# BV898_03599 – Prothymosin alpha in Hypsibius exemplaris [A0A1W0X4E9]

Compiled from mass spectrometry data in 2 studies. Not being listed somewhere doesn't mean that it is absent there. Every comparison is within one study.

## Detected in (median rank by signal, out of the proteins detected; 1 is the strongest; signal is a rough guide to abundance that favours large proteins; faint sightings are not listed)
  whole organism  no. 290 of 2700 (1 study)
  whole body  no. 1100 of 2000 (1 study)

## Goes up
  500 Gy gamma irradiation with 18 h recovery vs untreated — whole adult Hypsibius exemplaris tardigrades — 2.4x (n=3)